== Photosystem I iron-sulfur center (psaC), Chlamydomonas reinhardtii ==

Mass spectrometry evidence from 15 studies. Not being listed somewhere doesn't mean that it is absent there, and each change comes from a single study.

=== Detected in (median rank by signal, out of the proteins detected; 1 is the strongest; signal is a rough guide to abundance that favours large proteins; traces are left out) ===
cultured cells: #220 of 1900 (12 studies, middle half 76 to 360)

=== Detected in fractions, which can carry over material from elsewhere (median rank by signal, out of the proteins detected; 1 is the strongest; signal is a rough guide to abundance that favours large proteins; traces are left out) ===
cultured cells, thylakoids: #36 of 2200 (1 study)
thylakoids, BN-PAGE gel region: #26 of 820 (1 study)
chloroplasts, thylakoid membranes: #47 of 380 (1 study)
cultured cells, membranes: #200 of 1800 (1 study)

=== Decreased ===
cultures of Chlamydomonas reinhardtii low-starch strain CC-4325 sta1-1 grown in TAP medium; 0.2 M NaCl for 18 h vs time-matched control without added NaCl: 1.4x (n=2)
Chlamydomonas reinhardtii cells grown photoautotrophically in TP medium (strains CC-124, CC-125 and CC-4375 IFT46::YFP); high light for 24 h vs normal light: 2.6x (n=12)